## Wdr77 Methylosome protein WDR77, Rattus norvegicus

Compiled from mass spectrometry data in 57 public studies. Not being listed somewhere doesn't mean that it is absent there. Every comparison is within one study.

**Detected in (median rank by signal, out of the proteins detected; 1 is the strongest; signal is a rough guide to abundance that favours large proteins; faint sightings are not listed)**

- heart primordium | #770 of 7200 (1 study)
- primitive heart tube | #960 of 7100 (1 study)
- testis | #780 of 3000 (4 studies, 520 to 1000)
- PC12 cells | #930 of 3600 (3 studies, 860 to 1900)
- RCS cells | #990 of 3400 (1 study)
- astrocytes | #1100 of 3700 (1 study)
- thymus | #1200 of 3800 (1 study)
- C6 cells | #800 of 1300 (1 study)
- oligodendrocyte precursor cells | #1300 of 3400 (1 study)
- skeletal muscle | #1300 of 2600 (2 studies, 980 to 1600)
- lung | #1900 of 5100 (3 studies, 1900 to 3100)
- spleen | #1400 of 2600 (1 study)
- spinal cord | #2100 of 5500 (4 studies, 1700 to 2900)
- brain | #1600 of 3200 (5 studies, 1500 to 3000)
- hippocampus | #2100 of 5200 (6 studies, 1100 to 3600)
- atrial cardiomyocytes | #1900 of 4400 (1 study)
- medial amygdala | #2000 of 4500 (1 study)
- INS-1E cells | #3100 of 10000 (1 study)
- trigeminal ganglion | #2100 of 4800 (1 study)
- cultured neuronal cells | #2400 of 6300 (1 study)
- NR8383 cells | #2500 of 6000 (1 study)
- nucleus accumbens | #2500 of 5900 (2 studies, 2300 to 2700)
- kidney | #2600 of 6200 (4 studies, 1700 to 4100)
- bone marrow mesenchymal stromal cells | #2800 of 7300 (1 study)
- ovary | #1600 of 2400 (1 study)
- cerebral cortex | #2200 of 3900 (1 study)
- INS-1 cells | #2400 of 4600 (1 study)
- heart left ventricle | #2200 of 3900 (1 study)
- INS-1 832/13 cells | #2100 of 3200 (1 study)
- frontal cortex | #3000 of 5800 (2 studies, 1800 to 4300)
- prostate | #2500 of 3900 (1 study)
- heart | #2800 of 4600 (5 studies, 2400 to 4500)
- lateral septum | #2600 of 3800 (1 study)
- medial prefrontal cortex | #3000 of 4500 (1 study)
- submandibular gland | #3100 of 4700 (1 study)
- cardiomyocytes | #3400 of 5500 (1 study)
- cerebellum molecular layer | #3500 of 5100 (1 study)
- glomerulus | #3800 of 6200 (1 study)
- kidney tubules | #3900 of 5900 (1 study)
- neurointermediate lobe of pituitary | #4600 of 7300 (2 studies, 4500 to 4700)

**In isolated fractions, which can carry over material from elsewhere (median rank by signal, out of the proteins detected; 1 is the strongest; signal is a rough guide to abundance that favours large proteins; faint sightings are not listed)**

- INS-1E cells, cytoplasm | #1500 of 6800 (1 study)

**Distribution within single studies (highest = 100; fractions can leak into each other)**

- testis 100, skeletal muscle 51, brain 36, spleen 25, down to liver 11
- testis 100, skeletal muscle 25, kidney 24, lung 19
- fractions of INS-1E cells: cytoplasm 100, whole 31, nucleus 7, membranes 6

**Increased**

- ATG5 knockout vs wild type — rat PC12 cells (total cell lysate) — 1.7x (n=3)

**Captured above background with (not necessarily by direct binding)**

- AKAP2 immunoprecipitation vs control IgG — anti-AKAP2 immunoprecipitations from primary rat cardiac fibroblasts — quantified only in AKAP2 IP (n=3)

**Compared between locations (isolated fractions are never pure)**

- cytoplasm vs total lysate — Rattus norvegicus INS-1E cells — 2.2x higher (n=3)
- membrane fraction vs total lysate — Rattus norvegicus INS-1E cells — 6.4x lower (n=3)
- nucleus vs total lysate — Rattus norvegicus INS-1E cells — 4.8x lower (n=3)
- liver vs brain — Rattus norvegicus — 3.6x lower (n=8, technical repeats)
- skeletal muscle vs heart — Rattus norvegicus — 3x higher (n=8, technical repeats)
- testis vs kidney — Rattus norvegicus — 4.2x higher (n=4)